Mus musculus Dnah5 (Dynein axonemal heavy chain 5)

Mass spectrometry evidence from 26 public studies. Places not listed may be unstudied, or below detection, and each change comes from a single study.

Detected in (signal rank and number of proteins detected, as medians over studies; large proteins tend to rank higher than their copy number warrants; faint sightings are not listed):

- alveolar type 2 cells: rank 150 of 3700 (1 study)
- cortical GFP-negative cells: rank 390 of 3900 (2 studies, 240 to 530)
- forebrain: rank 1300 of 7600 (1 study)
- brain endothelial cells: rank 1700 of 6400 (2 studies, 920 to 2400)
- astrocytes: rank 2200 of 6100 (1 study)
- large intestine: rank 2500 of 7300 (1 study)
- lung: rank 2800 of 6500 (10 studies, middle half 2100 to 3000)
- bloodstream-form parasites (Trypanosoma brucei brucei with Mus musculus): rank 2700 of 5300 (1 study)
- gonadal adipose tissue: rank 3100 of 6400 (1 study)
- stomach: rank 3400 of 7100 (1 study)
- intestinal organoids: rank 2800 of 4600 (1 study)
- bEnd.3 cells: rank 3200 of 5600 (1 study)
- testis: rank 3400 of 5200 (1 study)
- colon: rank 4700 of 8800 (1 study)
- brain: rank 4900 of 8400 (2 studies, 4000 to 5800)

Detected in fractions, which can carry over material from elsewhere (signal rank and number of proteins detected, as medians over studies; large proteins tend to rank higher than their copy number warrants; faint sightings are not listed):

- cerebellum, synaptic membranes: rank 720 of 3000 (1 study)
- prefrontal cortex, synaptic membranes: rank 820 of 3100 (1 study)
- striatum, synaptic membranes: rank 820 of 3000 (1 study)

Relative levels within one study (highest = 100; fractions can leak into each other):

- lung 100, bone marrow 96, spleen 74, large intestine 38, down to brain 21

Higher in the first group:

- kidney of C57BL/6J mice | 4 weeks vs 1 week of age | 1.7x (n=10)

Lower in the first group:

- kidney of mice with hepatocyte-specific Uox deletion and control mice | liver-specific Uox knockout vs control | 1.7x (n=6)

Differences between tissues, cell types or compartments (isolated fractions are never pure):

- Mus musculus | isolated brain endothelial cells vs full brain tissue | quantified only in Brain endothelial cells (n=4)
- Mus musculus | GFP-positive interneurons vs GFP-negative cells, both from sham mice | 2.3x higher (n=6)